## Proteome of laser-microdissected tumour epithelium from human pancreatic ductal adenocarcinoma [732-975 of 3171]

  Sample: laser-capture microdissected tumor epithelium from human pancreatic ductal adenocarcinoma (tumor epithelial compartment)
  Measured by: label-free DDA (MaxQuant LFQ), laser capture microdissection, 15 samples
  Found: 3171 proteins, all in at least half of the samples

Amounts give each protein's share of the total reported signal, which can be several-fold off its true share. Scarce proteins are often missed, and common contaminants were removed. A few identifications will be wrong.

symbol	accession	description	share (%)	detected in
XPO1	O14980	Exportin-1	0.017	15/15
COTL1	Q14019	Coactosin-like protein	0.017	15/15
ADH1B/ADH4	P00325	All-trans-retinol dehydrogenase [NAD(+)] ADH1B	0.017	14/15
HNRNPA0	Q13151	Heterogeneous nuclear ribonucleoprotein A0	0.017	15/15
PSMB2	P49721	Proteasome subunit beta type-2	0.017	15/15
AZGP1	P25311	Zinc-alpha-2-glycoprotein	0.017	15/15
CD2AP	Q9Y5K6	CD2-associated protein	0.017	15/15
COPZ1	P61923	Coatomer subunit zeta-1	0.017	15/15
GTF2I/GTF2IRD2/GTF2IRD2B	P78347	General transcription factor II-I	0.017	15/15
RBBP4	Q09028	Histone-binding protein RBBP4	0.017	15/15
IGKC	P01834	Immunoglobulin kappa constant	0.017	15/15
SNU13	P55769	NHP2-like protein 1	0.017	15/15
ACO1	P21399	Cytoplasmic aconitate hydratase	0.017	15/15
ETHE1	O95571	Persulfide dioxygenase ETHE1, mitochondrial	0.017	15/15
AP2A1	O95782	AP-2 complex subunit alpha-1	0.017	15/15
MAOA	P21397	Amine oxidase [flavin-containing] A	0.017	15/15
ASL	P04424	Argininosuccinate lyase	0.017	15/15
VILL	O15195	Villin-like protein	0.017	14/15
STAT3	P40763	Signal transducer and activator of transcription 3	0.017	15/15
MYO1D	O94832	Unconventional myosin-Id	0.016	15/15
CCAR2	Q8N163	Cell cycle and apoptosis regulator protein 2	0.016	15/15
HACD3	Q9P035	Very-long-chain (3R)-3-hydroxyacyl-CoA dehydratase 3	0.016	15/15
PSMC6	P62333	26S proteasome regulatory subunit 10B	0.016	15/15
USP14	P54578	Ubiquitin carboxyl-terminal hydrolase 14	0.016	15/15
KIF13B	Q9NQT8	Kinesin-like protein KIF13B	0.016	15/15
PARP4	Q9UKK3	Protein mono-ADP-ribosyltransferase PARP4	0.016	15/15
LONP1	P36776	Lon protease homolog, mitochondrial	0.016	15/15
MTDH	Q86UE4	Protein LYRIC	0.016	15/15
SEC22B	O75396	Vesicle-trafficking protein SEC22b	0.016	15/15
RBM14	Q96PK6	RNA-binding protein 14	0.016	15/15
PSMD13	Q9UNM6	26S proteasome non-ATPase regulatory subunit 13	0.016	15/15
S100A14	Q9HCY8	Protein S100-A14	0.016	15/15
GPX2	P18283	Glutathione peroxidase 2	0.016	14/15
MAT2B	Q9NZL9	Methionine adenosyltransferase 2 subunit beta	0.016	15/15
LETM1	O95202	Mitochondrial proton/calcium exchanger protein	0.016	15/15
LAMP1	P11279	Lysosome-associated membrane glycoprotein 1	0.016	14/15
PRKAR2A	P13861	cAMP-dependent protein kinase type II-alpha regulatory subunit	0.016	15/15
DIAPH1	O60610	Protein diaphanous homolog 1	0.016	15/15
AK2	P54819	Adenylate kinase 2, mitochondrial	0.016	15/15
CNPY2	Q9Y2B0	Protein canopy homolog 2	0.016	15/15
SUB1	P53999	Activated RNA polymerase II transcriptional coactivator p15	0.016	15/15
CYB5B	O43169	Cytochrome b5 type B	0.016	14/15
KHDRBS1/KHDRBS2	Q07666	KH domain-containing, RNA-binding, signal transduction-associated protein 1	0.016	15/15
EFEMP1	Q12805	EGF-containing fibulin-like extracellular matrix protein 1	0.016	15/15
LAMB3	Q13751	Laminin subunit beta-3	0.016	13/15
TKFC	Q3LXA3	Triokinase/FMN cyclase	0.016	15/15
SSR1	P43307	Translocon-associated protein subunit alpha	0.016	15/15
MAL2	Q969L2	Protein MAL2	0.016	14/15
UFL1	O94874	E3 UFM1-protein ligase 1	0.016	15/15
PAFAH1B1	P43034	Platelet-activating factor acetylhydrolase IB subunit beta	0.016	15/15
PCK2/PCK1	Q16822	Phosphoenolpyruvate carboxykinase [GTP], mitochondrial	0.016	15/15
LASP1	Q14847	LIM and SH3 domain protein 1	0.016	15/15
PSMA4	P25789	Proteasome subunit alpha type-4	0.016	15/15
EIF6	P56537	Eukaryotic translation initiation factor 6	0.016	15/15
CA1	P00915	Carbonic anhydrase 1	0.016	14/15
PSMB3	P49720	Proteasome subunit beta type-3	0.016	15/15
DNAJC3	Q13217	DnaJ homolog subfamily C member 3	0.016	15/15
ITGB6	P18564	Integrin beta-6	0.016	15/15
VAPA	Q9P0L0	Vesicle-associated membrane protein-associated protein A	0.015	15/15
ATP2B4	P23634	Plasma membrane calcium-transporting ATPase 4	0.015	15/15
PPA2	Q9H2U2	Inorganic pyrophosphatase 2, mitochondrial	0.015	15/15
GLOD4	Q9HC38	Glyoxalase domain-containing protein 4	0.015	15/15
NACA/NACA4P	Q13765	Nascent polypeptide-associated complex subunit alpha	0.015	15/15
TOP1/TOP1MT	P11387	DNA topoisomerase 1	0.015	15/15
PCNA	P12004	Proliferating cell nuclear antigen	0.015	15/15
EIF2S2	P20042	Eukaryotic translation initiation factor 2 subunit 2	0.015	15/15
RPL21	P46778	Large ribosomal subunit protein eL21	0.015	15/15
CORO1A	P31146	Coronin-1A	0.015	15/15
ALYREF	Q86V81	THO complex subunit 4	0.015	15/15
TJP1	Q07157	Tight junction protein 1	0.015	15/15
AARS1	P49588	Alanine--tRNA ligase, cytoplasmic	0.015	15/15
MUC1	P15941	Mucin-1	0.015	14/15
PAICS	P22234	Bifunctional phosphoribosylaminoimidazole carboxylase/phosphoribosylaminoimidazole succinocarboxamide synthetase	0.015	15/15
STRAP	Q9Y3F4	Serine-threonine kinase receptor-associated protein	0.015	15/15
LPP	Q93052	Lipoma-preferred partner	0.015	15/15
LARS1	Q9P2J5	Leucine--tRNA ligase, cytoplasmic	0.015	15/15
API5	Q9BZZ5	Apoptosis inhibitor 5	0.015	15/15
PRMT1/PRMT8	Q99873	Protein arginine N-methyltransferase 1	0.015	15/15
AIMP1	Q12904	Aminoacyl tRNA synthase complex-interacting multifunctional protein 1	0.015	15/15
MYDGF	Q969H8	Myeloid-derived growth factor	0.015	15/15
RPL31	P62899	Large ribosomal subunit protein eL31	0.015	15/15
A1BG	P04217	Alpha-1B-glycoprotein	0.015	15/15
EIF3E	P60228	Eukaryotic translation initiation factor 3 subunit E	0.015	15/15
GLG1	Q92896	Golgi apparatus protein 1	0.015	15/15
PCYOX1	Q9UHG3	Prenylcysteine oxidase 1	0.015	15/15
SLC12A2/SLC12A1	P55011	Solute carrier family 12 member 2	0.015	14/15
TTN	Q8WZ42	Titin	0.015	12/15
AHSG	P02765	Alpha-2-HS-glycoprotein	0.015	15/15
SNX1	Q13596	Sorting nexin-1	0.015	15/15
SEC13	P55735	Protein SEC13 homolog	0.015	15/15
SCCPDH	Q8NBX0	Saccharopine dehydrogenase-like oxidoreductase	0.015	15/15
PSMC5	P62195	26S proteasome regulatory subunit 8	0.015	15/15
NOMO2/NOMO3/NOMO1	Q5JPE7	BOS complex subunit NOMO2	0.015	15/15
VPS26A	O75436	Vacuolar protein sorting-associated protein 26A	0.015	15/15
NDUFA8	P51970	NADH dehydrogenase [ubiquinone] 1 alpha subcomplex subunit 8	0.015	15/15
NID2	Q14112	Nidogen-2	0.015	15/15
PPP1R7	Q15435	Protein phosphatase 1 regulatory subunit 7	0.015	15/15
NDUFS3	O75489	NADH dehydrogenase [ubiquinone] iron-sulfur protein 3, mitochondrial	0.015	15/15
TWF1	Q12792	Twinfilin-1	0.014	15/15
PGRMC2	O15173	Membrane-associated progesterone receptor component 2	0.014	15/15
SDHB	P21912	Succinate dehydrogenase [ubiquinone] iron-sulfur subunit, mitochondrial	0.014	15/15
ARF6	P62330	ADP-ribosylation factor 6	0.014	15/15
EHD4	Q9H223	EH domain-containing protein 4	0.014	15/15
RPL23	P62829	Large ribosomal subunit protein uL14	0.014	15/15
HK2	P52789	Hexokinase-2	0.014	14/15
PSMC3	P17980	26S proteasome regulatory subunit 6A	0.014	15/15
SSBP1	Q04837	Single-stranded DNA-binding protein, mitochondrial	0.014	15/15
PSMC4	P43686	26S proteasome regulatory subunit 6B	0.014	15/15
LRP1	Q07954	Prolow-density lipoprotein receptor-related protein 1	0.014	15/15
NAPRT	Q6XQN6	Nicotinate phosphoribosyltransferase	0.014	15/15
OLA1	Q9NTK5	Obg-like ATPase 1	0.014	15/15
TRIM25	Q14258	E3 ubiquitin/ISG15 ligase TRIM25	0.014	15/15
AGRN	O00468	Agrin	0.014	15/15
SRPRB	Q9Y5M8	Signal recognition particle receptor subunit beta	0.014	15/15
CAVIN1	Q6NZI2	Caveolae-associated protein 1	0.014	15/15
RAB25	P57735	Ras-related protein Rab-25	0.014	15/15
HIBCH	Q6NVY1	3-hydroxyisobutyryl-CoA hydrolase, mitochondrial	0.014	15/15
FDPS	P14324	Farnesyl pyrophosphate synthase	0.014	15/15
RCC2	Q9P258	Protein RCC2	0.014	15/15
ABCD3	P28288	ATP-binding cassette sub-family D member 3	0.014	15/15
RPS10/RPS10P5	P46783	Small ribosomal subunit protein eS10	0.014	15/15
RAB10	P61026	Ras-related protein Rab-10	0.014	15/15
DHRS7	Q9Y394	Dehydrogenase/reductase SDR family member 7	0.014	15/15
U2AF2	P26368	Splicing factor U2AF 65 kDa subunit	0.014	15/15
G3BP1	Q13283	Ras GTPase-activating protein-binding protein 1	0.014	15/15
DDX6	P26196	Probable ATP-dependent RNA helicase DDX6	0.014	15/15
COX5A	P20674	Cytochrome c oxidase subunit 5A, mitochondrial	0.014	15/15
TNC	P24821	Tenascin	0.014	15/15
CD74	P04233	HLA class II histocompatibility antigen gamma chain	0.014	15/15
SLC25A11	Q02978	Mitochondrial 2-oxoglutarate/malate carrier protein	0.014	15/15
AHCYL1	O43865	S-adenosylhomocysteine hydrolase-like protein 1	0.014	15/15
PSMD6	Q15008	26S proteasome non-ATPase regulatory subunit 6	0.014	15/15
ERGIC1	Q969X5	Endoplasmic reticulum-Golgi intermediate compartment protein 1	0.014	15/15
MYO1B	O43795	Unconventional myosin-Ib	0.014	15/15
IMPDH2	P12268	Inosine-5'-monophosphate dehydrogenase 2	0.014	15/15
CORO1B	Q9BR76	Coronin-1B	0.014	15/15
EHD1	Q9H4M9	EH domain-containing protein 1	0.014	15/15
MAPK1	P28482	Mitogen-activated protein kinase 1	0.014	15/15
ACADM	P11310	Medium-chain specific acyl-CoA dehydrogenase, mitochondrial	0.014	15/15
HARS1	P12081	Histidine--tRNA ligase, cytoplasmic	0.014	15/15
SRSF2/SRSF8	Q01130	Serine/arginine-rich splicing factor 2	0.014	15/15
RPS26/RPS26P11	P62854	Small ribosomal subunit protein eS26	0.014	15/15
FLOT2	Q14254	Flotillin-2	0.014	15/15
ELOB	Q15370	Elongin-B	0.014	15/15
LAMC2	Q13753	Laminin subunit gamma-2	0.014	13/15
UPF1	Q92900	Regulator of nonsense transcripts 1	0.014	15/15
HADH	Q16836	Hydroxyacyl-coenzyme A dehydrogenase, mitochondrial	0.014	15/15
TPD52L2	O43399	Tumor protein D54	0.014	15/15
SCAMP2	O15127	Secretory carrier-associated membrane protein 2	0.014	15/15
C1QBP	Q07021	Complement component 1 Q subcomponent-binding protein, mitochondrial	0.014	15/15
VIL1	P09327	Villin-1	0.014	13/15
THBS2	P35442	Thrombospondin-2	0.014	13/15
RPS25	P62851	Small ribosomal subunit protein eS25	0.014	15/15
ALDH3A2	P51648	Aldehyde dehydrogenase family 3 member A2	0.014	15/15
TARS1	P26639	Threonine--tRNA ligase 1, cytoplasmic	0.014	15/15
SHMT2	P34897	Serine hydroxymethyltransferase, mitochondrial	0.014	15/15
TMEM43	Q9BTV4	Transmembrane protein 43	0.014	15/15
GDI1	P31150	Rab GDP dissociation inhibitor alpha	0.013	15/15
NAP1L4	Q99733	Nucleosome assembly protein 1-like 4	0.013	15/15
CISD2	Q8N5K1	CDGSH iron-sulfur domain-containing protein 2	0.013	15/15
NDUFV1	P49821	NADH dehydrogenase [ubiquinone] flavoprotein 1, mitochondrial	0.013	15/15
SRSF3	P84103	Serine/arginine-rich splicing factor 3	0.013	13/15
IVD	P26440	Isovaleryl-CoA dehydrogenase, mitochondrial	0.013	15/15
UQCR10	Q9UDW1	Cytochrome b-c1 complex subunit 9	0.013	15/15
GALE	Q14376	UDP-glucose 4-epimerase	0.013	14/15
CYB5R1	Q9UHQ9	NADH-cytochrome b5 reductase 1	0.013	15/15
NDUFS2	O75306	NADH dehydrogenase [ubiquinone] iron-sulfur protein 2, mitochondrial	0.013	15/15
PFKL	P17858	ATP-dependent 6-phosphofructokinase, liver type	0.013	15/15
ERH	P84090	Enhancer of rudimentary homolog	0.013	15/15
PACSIN2	Q9UNF0	Protein kinase C and casein kinase substrate in neurons protein 2	0.013	15/15
ALDH1B1	P30837	Aldehyde dehydrogenase X, mitochondrial	0.013	15/15
TOMM70	O94826	Mitochondrial import receptor subunit TOM70	0.013	15/15
ATP5MG	O75964	ATP synthase F(0) complex subunit g, mitochondrial	0.013	15/15
MACF1	Q9UPN3	Microtubule-actin cross-linking factor 1, isoforms 1/2/3/4/5	0.013	15/15
C9	P02748	Complement component C9	0.013	15/15
DBNL	Q9UJU6	Drebrin-like protein	0.013	15/15
ATP5F1D	P30049	ATP synthase F(1) complex subunit delta, mitochondrial	0.013	14/15
CORO1C/CORO6	Q9ULV4	Coronin-1C	0.013	15/15
SORD	Q00796	Sorbitol dehydrogenase	0.013	15/15
OAS2	P29728	2'-5'-oligoadenylate synthase 2	0.013	13/15
SSRP1	Q08945	FACT complex subunit SSRP1	0.013	15/15
PDHA1	P08559	Pyruvate dehydrogenase E1 component subunit alpha, somatic form, mitochondrial	0.013	15/15
NDUFB4	O95168	NADH dehydrogenase [ubiquinone] 1 beta subcomplex subunit 4	0.013	15/15
ALDH18A1	P54886	Delta-1-pyrroline-5-carboxylate synthase	0.013	15/15
MOGS	Q13724	Mannosyl-oligosaccharide glucosidase	0.013	15/15
GSTO1	P78417	Glutathione S-transferase omega-1	0.013	15/15
SUCLG1	P53597	Succinate--CoA ligase [ADP/GDP-forming] subunit alpha, mitochondrial	0.013	15/15
ADAR	P55265	Double-stranded RNA-specific adenosine deaminase	0.013	15/15
PLG/PLGLB1/PLGLA	P00747	Plasminogen	0.013	14/15
FLII	Q13045	Protein flightless-1 homolog	0.013	15/15
SF3A1	Q15459	Splicing factor 3A subunit 1	0.013	15/15
MAOB	P27338	Amine oxidase [flavin-containing] B	0.013	15/15
SMARCA5	O60264	SWI/SNF-related matrix-associated actin-dependent regulator of chromatin subfamily A member 5	0.013	15/15
S100A11	P31949	Protein S100-A11	0.013	14/15
VMA22	Q96NT0	Vacuolar ATPase assembly protein VMA22	0.013	11/15
NCEH1	Q6PIU2	Neutral cholesterol ester hydrolase 1	0.013	15/15
SUCLA2	Q9P2R7	Succinate--CoA ligase [ADP-forming] subunit beta, mitochondrial	0.013	15/15
AP1G1	O43747	AP-1 complex subunit gamma-1	0.013	15/15
THY1	P04216	Thy-1 membrane glycoprotein	0.013	15/15
EEA1	Q15075	Early endosome antigen 1	0.013	15/15
EIF4H	Q15056	Eukaryotic translation initiation factor 4H	0.013	15/15
FKBP1A	P62942	Peptidyl-prolyl cis-trans isomerase FKBP1A	0.013	15/15
CLTA	P09496	Clathrin light chain A	0.013	15/15
TRIM29	Q14134	Tripartite motif-containing protein 29	0.013	11/15
SKP1	P63208	S-phase kinase-associated protein 1	0.012	15/15
SNX3	O60493	Sorting nexin-3	0.012	15/15
ARHGDIA	P52565	Rho GDP-dissociation inhibitor 1	0.012	15/15
CMAS	Q8NFW8	N-acylneuraminate cytidylyltransferase	0.012	15/15
RBM39/RBM23	Q14498	RNA-binding protein 39	0.012	15/15
ATP5ME	P56385	ATP synthase F(0) complex subunit e, mitochondrial	0.012	13/15
ERAP1	Q9NZ08	Endoplasmic reticulum aminopeptidase 1	0.012	15/15
ACTR1A	P61163	Alpha-centractin	0.012	15/15
PRSS2	P07478	Trypsin-2	0.012	12/15
TMED4	Q7Z7H5	Transmembrane emp24 domain-containing protein 4	0.012	15/15
NID1	P14543	Nidogen-1	0.012	15/15
ITIH1	P19827	Inter-alpha-trypsin inhibitor heavy chain H1	0.012	15/15
MYO18A	Q92614	Unconventional myosin-XVIIIa	0.012	15/15
RANBP1	P43487	Ran-specific GTPase-activating protein	0.012	15/15
CPT2	P23786	Carnitine O-palmitoyltransferase 2, mitochondrial	0.012	15/15
SAR1A	Q9NR31	Small COPII coat GTPase SAR1A	0.012	10/15
PSMB4	P28070	Proteasome subunit beta type-4	0.012	15/15
CYFIP1	Q7L576	Cytoplasmic FMR1-interacting protein 1	0.012	15/15
EML2	O95834	Echinoderm microtubule-associated protein-like 2	0.012	15/15
ASAH1	Q13510	Acid ceramidase	0.012	15/15
NAGK	Q9UJ70	N-acetyl-D-glucosamine kinase	0.012	15/15
RANBP2	P49792	E3 SUMO-protein ligase RanBP2	0.012	15/15
TPP1	O14773	Tripeptidyl-peptidase 1	0.012	15/15
TPT1	P13693	Translationally-controlled tumor protein	0.012	15/15
SMC1A	Q14683	Structural maintenance of chromosomes protein 1A	0.012	15/15
ATP6V1B2/ATP6V1B1	P21281	V-type proton ATPase subunit B, brain isoform	0.012	15/15
LRRC47	Q8N1G4	Leucine-rich repeat-containing protein 47	0.012	15/15
IPO5/RANBP6	O00410	Importin-5	0.012	15/15
APEH	P13798	Acylamino-acid-releasing enzyme	0.012	15/15
VPS13C	Q709C8	Intermembrane lipid transfer protein VPS13C	0.012	15/15
LAMP2	P13473	Lysosome-associated membrane glycoprotein 2	0.012	15/15
HEXB	P07686	Beta-hexosaminidase subunit beta	0.012	15/15
EIF3I	Q13347	Eukaryotic translation initiation factor 3 subunit I	0.012	15/15
ACOT9	Q9Y305	Acyl-coenzyme A thioesterase 9, mitochondrial	0.012	15/15
ISG15	P05161	Ubiquitin-like protein ISG15	0.012	15/15
SRC/SRMS	P12931	Proto-oncogene tyrosine-protein kinase Src	0.012	15/15
ZYX	Q15942	Zyxin	0.012	15/15
EIF2AK2	P19525	Interferon-induced, double-stranded RNA-activated protein kinase	0.012	15/15
AKR1B1	P15121	Aldo-keto reductase family 1 member B1	0.012	15/15
PSMD12	O00232	26S proteasome non-ATPase regulatory subunit 12	0.012	15/15